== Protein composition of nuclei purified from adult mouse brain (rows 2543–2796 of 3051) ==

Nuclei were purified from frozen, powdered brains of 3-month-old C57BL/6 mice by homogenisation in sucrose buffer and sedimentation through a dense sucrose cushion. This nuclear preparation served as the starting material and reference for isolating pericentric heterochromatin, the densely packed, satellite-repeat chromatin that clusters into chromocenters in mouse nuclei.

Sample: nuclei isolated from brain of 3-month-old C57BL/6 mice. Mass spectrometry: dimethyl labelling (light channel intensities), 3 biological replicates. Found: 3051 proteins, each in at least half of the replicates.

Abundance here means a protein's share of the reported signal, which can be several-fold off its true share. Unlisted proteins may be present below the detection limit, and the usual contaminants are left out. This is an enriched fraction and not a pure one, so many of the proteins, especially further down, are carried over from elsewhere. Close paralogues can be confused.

2543. Gcc2, GRIP and coiled-coil domain-containing protein 2 [Q8CHG3]	4 ppm
2544. Plcb4, Phosphoinositide phospholipase C [V9GXQ9]	4 ppm
2545. Cul3, Cullin-3 [Q9JLV5]	4 ppm
2546. Surf4, Surfeit locus protein 4 [Q64310]	3.9 ppm
2547. Gpx1, Glutathione peroxidase 1 [P11352]	3.9 ppm
2548. Ugt2a3, UDP-glucuronosyltransferase 2A3 [Q8BWQ1]	3.9 ppm
2549. Fv1, Friend virus susceptibility protein 1 [P70213]	3.9 ppm
2550. Vps25, Vacuolar protein-sorting-associated protein 25 [Q9CQ80]	3.9 ppm
2551. Mff, Mitochondrial fission factor [Q6PCP5]	3.9 ppm
2552. Tmem62, Transmembrane protein 62 [Q8BXJ9]	3.9 ppm
2553. Them6, Protein THEM6 [Q80ZW2]	3.9 ppm
2554. Gprin1, G protein-regulated inducer of neurite outgrowth 1 [Q3UNH4]	3.9 ppm
2555. Rsbn1l, Round spermatid basic protein 1-like [D3Z0K6]	3.9 ppm
2556. Eefsec, Selenocysteine-specific elongation factor [Q9JHW4]	3.9 ppm
2557. Cdc42bpb, Serine/threonine-protein kinase MRCK beta [Q7TT50]	3.9 ppm
2558. Snrnp48, U11/U12 small nuclear ribonucleoprotein 48 kDa protein [Q9D361]	3.8 ppm
2559. Exoc2, Exocyst complex component 2 [Q9D4H1]	3.8 ppm
2560. Osgep, tRNA N6-adenosine threonylcarbamoyltransferase [Q8BWU5]	3.8 ppm
2561. Elp3, Elongator complex protein 3 [Q9CZX0]	3.8 ppm
2562. Asph, Aspartyl/asparaginyl beta-hydroxylase [Q8BSY0]	3.8 ppm
2563. Ercc3, General transcription and DNA repair factor IIH helicase/translocase subunit XPB [P49135]	3.8 ppm
2564. Cops2, COP9 signalosome complex subunit 2 [P61202]	3.8 ppm
2565. Selenoi, Ethanolaminephosphotransferase 1 [Q80TA1]	3.8 ppm
2566. Rrp15, RRP15-like protein [Q9CYX7]	3.8 ppm
2567. Gfm1, Elongation factor G, mitochondrial [Q8K0D5]	3.8 ppm
2568. Nsmce4a, Non-structural maintenance of chromosomes element 4 [G3XA30]	3.8 ppm
2569. Trmt2a, tRNA (uracil-5-)-methyltransferase homolog A [Q8BNV1]	3.8 ppm
2570. Atp1b3, Sodium/potassium-transporting ATPase subunit beta-3 [P97370]	3.8 ppm
2571. Yy1, Transcriptional repressor protein YY1 [Q00899]	3.8 ppm
2572. Tssc4, U5 small nuclear ribonucleoprotein TSSC4 [Q9JHE7]	3.8 ppm
2573. Faf2, FAS-associated factor 2 [Q3TDN2]	3.7 ppm
2574. Acads, Short-chain specific acyl-CoA dehydrogenase, mitochondrial [Q07417]	3.7 ppm
2575. Rtf1, RNA polymerase-associated protein RTF1 homolog [A2AQ19]	3.7 ppm
2576. Gpx4, Phospholipid hydroperoxide glutathione peroxidase GPX4 [O70325]	3.7 ppm
2577. Dnajc27, DnaJ homolog subfamily C member 27 [Q8CFP6]	3.7 ppm
2578. Tollip, Toll-interacting protein [Q9QZ06]	3.6 ppm
2579. Acox3, Peroxisomal acyl-coenzyme A oxidase 3 [Q9EPL9]	3.6 ppm
2580. Sorl1, Sortilin-related receptor [O88307]	3.6 ppm
2581. Rap1gap, Rap1 GTPase-activating protein 1 [A2ALS5]	3.6 ppm
2582. Lpcat4, Lysophospholipid acyltransferase LPCAT4 [Q6NVG1]	3.6 ppm
2583. Itfg1, T-cell immunomodulatory protein [Q99KW9]	3.6 ppm
2584. Atp6v1g1, V-type proton ATPase subunit G 1 [Q9CR51]	3.6 ppm
2585. Ftsj3, pre-rRNA 2'-O-ribose RNA methyltransferase FTSJ3 [Q9DBE9]	3.6 ppm
2586. Ints15, Integrator complex subunit 15 [Q8BGA7]	3.6 ppm
2587. Ccnt1, Cyclin-T1 [Q9QWV9]	3.6 ppm
2588. Stat3, Signal transducer and activator of transcription 3 [P42227]	3.6 ppm
2589. Myh4, Myosin-4 [Q5SX39]	3.6 ppm
2590. Suz12, Polycomb protein Suz12 [Q80U70]	3.6 ppm
2591. Hspa12b, Heat shock 70 kDa protein 12B [Q9CZJ2]	3.6 ppm
2592. Slc27a4, Long-chain fatty acid transport protein 4 [Q91VE0]	3.6 ppm
2593. Pfdn6, Prefoldin subunit 6 [Q03958]	3.5 ppm
2594. Ptges2, Prostaglandin E synthase 2 [Q8BWM0]	3.5 ppm
2595. Nub1, NEDD8 ultimate buster 1 [P54729]	3.5 ppm
2596. Tlk2, Serine/threonine-protein kinase tousled-like 2 [O55047]	3.5 ppm
2597. Snapc4, snRNA-activating protein complex subunit 4 [Q8BP86]	3.5 ppm
2598. Atf7ip, Activating transcription factor 7-interacting protein 1 [Q7TT18]	3.5 ppm
2599. Wdr83, WD repeat domain-containing protein 83 [Q9DAJ4]	3.5 ppm
2600. Ptgs1, Prostaglandin G/H synthase 1 [P22437]	3.5 ppm
2601. Mrpl10, Large ribosomal subunit protein uL10m [Q3TBW2]	3.5 ppm
2602. Lactb, Serine beta-lactamase-like protein LACTB, mitochondrial [Q9EP89]	3.5 ppm
2603. Atpaf1, ATP synthase mitochondrial F1 complex assembly factor 1 [Q811I0]	3.5 ppm
2604. Arhgef2, Rho guanine nucleotide exchange factor 2 [Q60875]	3.5 ppm
2605. Riox2, Ribosomal oxygenase 2 [Q8CD15]	3.5 ppm
2606. Mtx1, Metaxin-1 [P47802]	3.5 ppm
2607. Cacna2d1, Voltage-dependent calcium channel subunit alpha-2/delta-1 [O08532]	3.4 ppm
2608. Rnf168, E3 ubiquitin-protein ligase RNF168 [Q80XJ2]	3.4 ppm
2609. Nsmce2, E3 SUMO-protein ligase NSE2 [Q91VT1]	3.4 ppm
2610. Exosc3, Exosome complex component RRP40 [Q7TQK4]	3.4 ppm
2611. Kif3a, Kinesin-like protein KIF3A [P28741]	3.4 ppm
2612. Farp1, FERM, ARHGEF and pleckstrin domain-containing protein 1 [F8VPU2]	3.4 ppm
2613. Scg2, Secretogranin-2 [Q03517]	3.4 ppm
2614. Aktip, AKT-interacting protein [Q64362]	3.4 ppm
2615. Nbn, Nibrin [Q9R207]	3.4 ppm
2616. Chd2, Chromodomain-helicase-DNA-binding protein 2 [E9PZM4]	3.4 ppm
2617. Nfat5, Nuclear factor of activated T-cells 5 [Q9WV30]	3.4 ppm
2618. Cwf19l1, CWF19-like protein 1 [Q8CI33]	3.4 ppm
2619. Aplp2, Amyloid beta precursor like protein 2 [Q06335]	3.3 ppm
2620. Pbdc1, Protein PBDC1 [Q9D0B6]	3.3 ppm
2621. Serpina3k, Serine protease inhibitor A3K [P07759]	3.3 ppm
2622. Sorbs1, Sorbin and SH3 domain-containing protein 1 [Q62417]	3.3 ppm
2623. Nars1, Asparagine--tRNA ligase, cytoplasmic [Q8BP47]	3.3 ppm
2624. Xrcc6, X-ray repair cross-complementing protein 6 [P23475]	3.3 ppm
2625. Dnajc24, DnaJ homolog subfamily C member 24 [Q91ZF0]	3.3 ppm
2626. Noc4l, Nucleolar complex protein 4 homolog [Q8BHY2]	3.3 ppm
2627. Chid1, Chitinase domain-containing protein 1 [Q922Q9]	3.3 ppm
2628. Crkl, Crk-like protein [P47941]	3.3 ppm
2629. Zfc3h1, Zinc finger, C3H1-type containing [B2RT41]	3.3 ppm
2630. Cacybp, Calcyclin-binding protein [Q9CXW3]	3.3 ppm
2631. Cdc42ep4, Cdc42 effector protein 4 [Q9JM96]	3.3 ppm
2632. Edc3, Enhancer of mRNA-decapping protein 3 [Q8K2D3]	3.3 ppm
2633. Afg3l2, Mitochondrial inner membrane m-AAA protease component AFG3L2 [Q8JZQ2]	3.3 ppm
2634. Vps41, Vacuolar protein sorting-associated protein 41 homolog [Q5KU39]	3.2 ppm
2635. Commd9, COMM domain-containing protein 9 [Q8K2Q0]	3.2 ppm
2636. Dip2b, Disco-interacting protein 2 homolog B [Q3UH60]	3.2 ppm
2637. Pja2, E3 ubiquitin-protein ligase Praja-2 [Q80U04]	3.2 ppm
2638. Dnpep, Aspartyl aminopeptidase [Q9Z2W0]	3.2 ppm
2639. Med11, Mediator of RNA polymerase II transcription subunit 11 [Q9D8C6]	3.2 ppm
2640. Paxip1, PAX-interacting protein 1 [Q6NZQ4]	3.2 ppm
2641. Setd7, Histone-lysine N-methyltransferase SETD7 [Q8VHL1]	3.2 ppm
2642. Gak, Cyclin-G-associated kinase [Q99KY4]	3.2 ppm
2643. Abi2, Abl interactor 2 [P62484]	3.2 ppm
2644. Palm, Paralemmin-1 [Q9Z0P4]	3.2 ppm
2645. Arpc5, Actin-related protein 2/3 complex subunit 5 [Q9CPW4]	3.2 ppm
2646. Sec61a2, Protein transport protein Sec61 subunit alpha isoform 2 [Q9JLR1]	3.2 ppm
2647. Astn1, Astrotactin-1 [Q61137]	3.2 ppm
2648. Mpped2, Metallophosphoesterase MPPED2 [Q9CZJ0]	3.1 ppm
2649. Gtf2f1, General transcription factor IIF subunit 1 [Q3THK3]	3.1 ppm
2650. Mras, Ras-related protein M-Ras [O08989]	3.1 ppm
2651. Akap9, A-kinase anchor protein 9 [Q70FJ1]	3.1 ppm
2652. Pmpcb, Mitochondrial-processing peptidase subunit beta [Q9CXT8]	3.1 ppm
2653. Nedd4, E3 ubiquitin-protein ligase NEDD4 [P46935]	3.1 ppm
2654. Gprasp2, G-protein coupled receptor-associated sorting protein 2 [Q8BUY8]	3.1 ppm
2655. Vti1b, Vesicle transport through interaction with t-SNAREs homolog 1B [O88384]	3.1 ppm
2656. Anapc2, Anaphase-promoting complex subunit 2 [Q8BZQ7]	3.1 ppm
2657. Vmp1, Vacuole membrane protein 1 [Q99KU0]	3.1 ppm
2658. Add3, Gamma-adducin [Q9QYB5]	3.1 ppm
2659. Cetn3, Centrin-3 [O35648]	3.1 ppm
2660. Arhgef9, Rho guanine nucleotide exchange factor 9 [Q3UTH8]	3 ppm
2661. Spock2, Testican-2 [Q9ER58]	3 ppm
2662. Ecpas, Proteasome adapter and scaffold protein ECM29 [Q6PDI5]	3 ppm
2663. Acbd6, Acyl-CoA-binding domain-containing protein 6 [Q9D061]	3 ppm
2664. Mkrn2, E3 ubiquitin-protein ligase makorin-2 [Q9ERV1]	3 ppm
2665. Bag1, BAG family molecular chaperone regulator 1 [Q60739]	3 ppm
2666. Mag, Myelin-associated glycoprotein [P20917]	3 ppm
2667. Taf6l, TAF6-like RNA polymerase II p300/CBP-associated factor-associated factor 65 kDa subunit 6L [Q8R2K4]	3 ppm
2668. Rrp9, U3 small nucleolar RNA-interacting protein 2 [Q91WM3]	3 ppm
2669. Prmt5, Protein arginine N-methyltransferase 5 [Q8CIG8]	3 ppm
2670. Ilk, Scaffold protein ILK [O55222]	3 ppm
2671. Pcm1, Pericentriolar material 1 protein [Q9R0L6]	3 ppm
2672. Mrps27, Small ribosomal subunit protein mS27 [Q8BK72]	3 ppm
2673. Atad1, Outer mitochondrial transmembrane helix translocase [Q9D5T0]	3 ppm
2674. Dnajb14, DnaJ homolog subfamily B member 14 [Q149L6]	3 ppm
2675. Nap1l2, Nucleosome assembly protein 1-like 2 [P51860]	3 ppm
2676. Prrc1, Protein PRRC1 [Q3UPH1]	3 ppm
2677. Arhgap1, Rho GTPase-activating protein 1 [Q5FWK3]	3 ppm
2678. Selenof, Selenoprotein F [Q9ERR7]	3 ppm
2679. Lgi3, Leucine-rich repeat LGI family member 3 [Q8K406]	2.9 ppm
2680. Gatad1, GATA zinc finger domain-containing protein 1 [Q920S3]	2.9 ppm
2681. Znf593, Zinc finger protein 593 [Q9DB42]	2.9 ppm
2682. Trim39, E3 ubiquitin-protein ligase TRIM39 [Q9ESN2]	2.9 ppm
2683. Capza1, F-actin-capping protein subunit alpha-1 [P47753]	2.9 ppm
2684. Mmgt1, ER membrane protein complex subunit 5 [Q8K273]	2.9 ppm
2685. Tatdn2, TatD DNase domain containing 2 [B7ZNL9]	2.9 ppm
2686. Selenom, Selenoprotein M [Q8VHC3]	2.9 ppm
2687. Ranbp9, Ran-binding protein 9 [P69566]	2.9 ppm
2688. P4htm, Transmembrane prolyl 4-hydroxylase [Q8BG58]	2.9 ppm
2689. Polr1f, DNA-directed RNA polymerase I subunit RPA43 [Q78WZ7]	2.9 ppm
2690. Relch, RAB11-binding protein RELCH [Q148V7]	2.9 ppm
2691. Cetn2, Centrin-2 [Q9R1K9]	2.9 ppm
2692. Gtf2h4, General transcription factor IIH subunit 4 [O70422]	2.9 ppm
2693. U2af1l4, Splicing factor U2AF 26 kDa subunit [Q8BGJ9]	2.8 ppm
2694. Ube3a, Ubiquitin-protein ligase E3A [O08759]	2.8 ppm
2695. Acot11, Acyl-coenzyme A thioesterase 11 [Q8VHQ9]	2.8 ppm
2696. Polr2m, DNA-directed RNA polymerase II subunit GRINL1A [Q6P6I6]	2.8 ppm
2697. Znf521, Zinc finger protein 521 [Q6KAS7]	2.8 ppm
2698. Brk1, Protein BRICK1 [Q91VR8]	2.8 ppm
2699. Pdpk1, 3-phosphoinositide-dependent protein kinase 1 [Q9Z2A0]	2.8 ppm
2700. Mtmr2, Phosphatidylinositol-3,5-bisphosphate 3-phosphatase MTMR2 [Q9Z2D1]	2.8 ppm
2701. Rcl1, RNA 3'-terminal phosphate cyclase-like protein [Q9JJT0]	2.8 ppm
2702. Cfl2, Cofilin-2 [P45591]	2.8 ppm
2703. Degs1, Sphingolipid delta(4)-desaturase DES1 [O09005]	2.8 ppm
2704. Ypel5, Protein yippee-like 5 [P62700]	2.8 ppm
2705. Ubr3, E3 ubiquitin-protein ligase UBR3 [Q5U430]	2.8 ppm
2706. Cpt1c, Palmitoyl thioesterase CPT1C [Q8BGD5]	2.8 ppm
2707. Sar1a, Small COPII coat GTPase SAR1A [P36536]	2.8 ppm
2708. L3mbtl2, Lethal(3)malignant brain tumor-like protein 2 [P59178]	2.8 ppm
2709. Vkorc1l1, Vitamin K epoxide reductase complex subunit 1-like protein 1 [Q6TEK5]	2.7 ppm
2710. Fsd1, Fibronectin type III and SPRY domain-containing protein 1 [Q7TPM6]	2.7 ppm
2711. Lnpep, Leucyl-cystinyl aminopeptidase [Q8C129]	2.7 ppm
2712. Lamb1, Laminin subunit beta-1 [P02469]	2.7 ppm
2713. Timm44, Mitochondrial import inner membrane translocase subunit TIM44 [O35857]	2.7 ppm
2714. Supt3, SPT3, SAGA and STAGA complex component [Q8BVY4]	2.7 ppm
2715. Tdrd3, Tudor domain-containing protein 3 [Q91W18]	2.7 ppm
2716. Atp13a1, Endoplasmic reticulum transmembrane helix translocase [Q9EPE9]	2.7 ppm
2717. Ahnak, AHNAK nucleoprotein [E9Q616]	2.7 ppm
2718. Cpox, Oxygen-dependent coproporphyrinogen-III oxidase, mitochondrial [P36552]	2.7 ppm
2719. Fra10ac1, Protein FRA10AC1 homolog [Q8BP78]	2.7 ppm
2720. Vps11, Vacuolar protein sorting-associated protein 11 homolog [Q91W86]	2.7 ppm
2721. Rngtt, mRNA-capping enzyme [O55236]	2.6 ppm
2722. Ngef, Ephexin-1 [Q8CHT1]	2.6 ppm
2723. Naa35, N-alpha-acetyltransferase 35, NatC auxiliary subunit [Q6PHQ8]	2.6 ppm
2724. Nucb2, Nucleobindin-2 [P81117]	2.6 ppm
2725. Nkapd1, NKAP domain containing 1 [E9PUQ3]	2.6 ppm
2726. Bud13, BUD13 homolog [Q8R149]	2.6 ppm
2727. Ubr4, E3 ubiquitin-protein ligase UBR4 [A2AN08]	2.6 ppm
2728. Vtn, Vitronectin [P29788]	2.6 ppm
2729. Lyar, Cell growth-regulating nucleolar protein [Q08288]	2.6 ppm
2730. Dhx32, Putative pre-mRNA-splicing factor ATP-dependent RNA helicase DHX32 [Q8BZS9]	2.6 ppm
2731. Hook1, Protein Hook homolog 1 [Q8BIL5]	2.6 ppm
2732. Ube2q1, Ubiquitin-conjugating enzyme E2 Q1 [Q7TSS2]	2.6 ppm
2733. Nsd3, Histone-lysine N-methyltransferase NSD3 [Q6P2L6]	2.6 ppm
2734. Arhgef7, Rho guanine nucleotide exchange factor 7 [Q9ES28]	2.6 ppm
2735. Acadm, Medium-chain specific acyl-CoA dehydrogenase, mitochondrial [P45952]	2.6 ppm
2736. Txnrd2, Thioredoxin reductase 2, mitochondrial [Q9JLT4]	2.6 ppm
2737. Ccdc92, Coiled-coil domain-containing protein 92 [Q8VDN4]	2.6 ppm
2738. Zhx3, Zinc fingers and homeoboxes protein 3 [Q8C0Q2]	2.5 ppm
2739. Nploc4, Nuclear protein localization protein 4 homolog [P60670]	2.5 ppm
2740. Ldb1, LIM domain-binding protein 1 [P70662]	2.5 ppm
2741. Arsa, Arylsulfatase A [P50428]	2.5 ppm
2742. Ap3m1, AP-3 complex subunit mu-1 [Q9JKC8]	2.5 ppm
2743. Numbl, Numb-like protein [O08919]	2.5 ppm
2744. Urb2, URB2 ribosome biogenesis 2 homolog (S. cerevisiae) [E9Q7L1]	2.5 ppm
2745. Kdm3b, Lysine-specific demethylase 3B [Q6ZPY7]	2.5 ppm
2746. Nmd3, 60S ribosomal export protein NMD3 [Q99L48]	2.5 ppm
2747. Noc2l, Nucleolar complex protein 2 homolog [Q9WV70]	2.5 ppm
2748. Osbpl1a, Oxysterol-binding protein-related protein 1 [Q91XL9]	2.5 ppm
2749. Yju2, Splicing factor YJU2 [Q9D6J3]	2.5 ppm
2750. Ufd1, Ubiquitin recognition factor in ER-associated degradation protein 1 [P70362]	2.5 ppm
2751. Dap3, Small ribosomal subunit protein mS29 [Q9ER88]	2.5 ppm
2752. Phf23, PHD finger protein 23 [Q8BSN5]	2.5 ppm
2753. Fam50a, Protein FAM50A [Q9WV03]	2.5 ppm
2754. Mypop, Myb-related transcription factor, partner of profilin [Q8R4U1]	2.5 ppm
2755. Frg1, Protein FRG1 [P97376]	2.5 ppm
2756. Rab4b, Ras-related protein Rab-4B [Q91ZR1]	2.5 ppm
2757. Tbp/Tbpl2, TATA-box-binding protein [P29037]	2.5 ppm
2758. Gsta4, Glutathione S-transferase A4 [P24472]	2.5 ppm
2759. Gatd1, Glutamine amidotransferase-like class 1 domain-containing protein 1 [Q8BFQ8]	2.5 ppm
2760. Lmf2, Lipase maturation factor 2 [Q8C3X8]	2.5 ppm
2761. Topors, E3 ubiquitin-protein ligase Topors [Q80Z37]	2.4 ppm
2762. Smc6, Structural maintenance of chromosomes protein 6 [Q924W5]	2.4 ppm
2763. Trappc2, Trafficking protein particle complex subunit 2 [Q9CQP2]	2.4 ppm
2764. Serpini1, Neuroserpin [O35684]	2.4 ppm
2765. Clint1, Clathrin interactor 1 [Q99KN9]	2.4 ppm
2766. Ddx24, ATP-dependent RNA helicase DDX24 [Q9ESV0]	2.4 ppm
2767. Kifap3, Kinesin-associated protein 3 [P70188]	2.4 ppm
2768. Akap5, A-kinase anchor protein 5 [D3YVF0]	2.4 ppm
2769. Acp6, Lysophosphatidic acid phosphatase type 6 [Q8BP40]	2.4 ppm
2770. Meis2, Homeobox protein Meis2 [P97367]	2.4 ppm
2771. Pfdn2, Prefoldin subunit 2 [O70591]	2.4 ppm
2772. Ppp1r21, Protein phosphatase 1 regulatory subunit 21 [Q3TDD9]	2.3 ppm
2773. Bcl7c, B-cell CLL/lymphoma 7 protein family member C [O08664]	2.3 ppm
2774. Poglut1, Protein O-glucosyltransferase 1 [Q8BYB9]	2.3 ppm
2775. Trim2, Tripartite motif-containing protein 2 [Q9ESN6]	2.3 ppm
2776. Kdm6a/Uty, Lysine-specific demethylase 6A [O70546]	2.3 ppm
2777. Ppfia3, Liprin-alpha-3 [P60469]	2.3 ppm
2778. Pbx3, Pre-B-cell leukemia transcription factor 3 [O35317]	2.3 ppm
2779. Sde2, Splicing regulator SDE2 [Q8K1J5]	2.3 ppm
2780. Sult4a1, Sulfotransferase 4A1 [P63046]	2.3 ppm
2781. Dgkg, Diacylglycerol kinase gamma [Q91WG7]	2.3 ppm
2782. Akr1b8/Akr1b7, Aldose reductase-related protein 2 [P45377]	2.3 ppm
2783. Galc, Galactocerebrosidase [P54818]	2.3 ppm
2784. Pals2, Protein PALS2 [Q9JLB0]	2.3 ppm
2785. Vat1, Synaptic vesicle membrane protein VAT-1 homolog [Q62465]	2.3 ppm
2786. Wdr48, WD repeat-containing protein 48 [Q8BH57]	2.3 ppm
2787. Trappc9, Trafficking protein particle complex subunit 9 [Q3U0M1]	2.3 ppm
2788. Pdlim5, PDZ and LIM domain protein 5 [Q8CI51]	2.3 ppm
2789. Taf13, Transcription initiation factor TFIID subunit 13 [P61216]	2.2 ppm
2790. Angel2, Protein angel homolog 2 [Q8K1C0]	2.2 ppm
2791. Top3b, DNA topoisomerase 3-beta-1 [Q9Z321]	2.2 ppm
2792. Dhx40, Probable ATP-dependent RNA helicase DHX40 [Q6PE54]	2.2 ppm
2793. Kdm4a, Lysine-specific demethylase 4A [Q8BW72]	2.2 ppm
2794. Cul4a, Cullin-4A [Q3TCH7]	2.2 ppm
2795. Nipsnap3b, Protein NipSnap homolog 3B [Q9CQE1]	2.2 ppm
2796. Gnl1, Guanine nucleotide-binding protein-like 1 [P36916]	2.2 ppm